# UCC1 (Mammalian ependymin-related protein 1) in Homo sapiens

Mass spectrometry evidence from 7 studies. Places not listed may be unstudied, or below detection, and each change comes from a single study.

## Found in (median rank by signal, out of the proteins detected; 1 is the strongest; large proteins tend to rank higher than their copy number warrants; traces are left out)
• coronary artery smooth muscle cells	no. 730 of 3600 (2 studies, 570 to 880)
• infrarenal aorta	no. 910 of 2300 (1 study)
• renal proximal tubular epithelial cells	no. 1700 of 7500 (1 study)
• renal proximal tubular epithelial cells (Homo sapiens with BK polyomavirus)	no. 1700 of 7500 (1 study)
• gingival fibroblasts (Homo sapiens with Human alphaherpesvirus 1)	no. 2600 of 5200 (1 study)
• urothelial cells	no. 4300 of 7500 (1 study)
• urothelial cells (Homo sapiens with BK polyomavirus)	no. 4300 of 7500 (1 study)

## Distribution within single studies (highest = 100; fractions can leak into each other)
• biliary tract cancer cell lines 100, kidney cancer cell lines 41, central nervous system cancer cell lines 39, bone cancer cell lines 32, down to thyroid cancer cells 4

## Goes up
• day 13 of differentiation vs day 0 iPSCs [human Ff-I01 iPSCs differentiated into hepatocyte-like cells in 2D culture]: 2.5x (n=3)
• day 17 of differentiation vs day 0 iPSCs [human Ff-I01 iPSCs differentiated into hepatocyte-like cells in 2D culture]: 23x (n=2)
• day 21 of differentiation vs day 0 iPSCs [human Ff-I01 iPSCs differentiated into hepatocyte-like cells in 2D culture]: 9.8x (n=3)

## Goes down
• aneurysm tissue without thrombus vs control aorta [infrarenal abdominal aorta tissue from human adults]: 2.4x (n=5)